== Sad1 and UNC84 domain containing 1 (SUN1) in Felis catus ==

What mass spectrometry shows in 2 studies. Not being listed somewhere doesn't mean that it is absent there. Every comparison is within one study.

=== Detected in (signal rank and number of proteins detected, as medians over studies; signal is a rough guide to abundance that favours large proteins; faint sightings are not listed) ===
connective tissue; rank 360 of 1800 (1 study)
skeletal muscle; rank 760 of 2100 (1 study)
oocytes; rank 1900 of 3200 (1 study)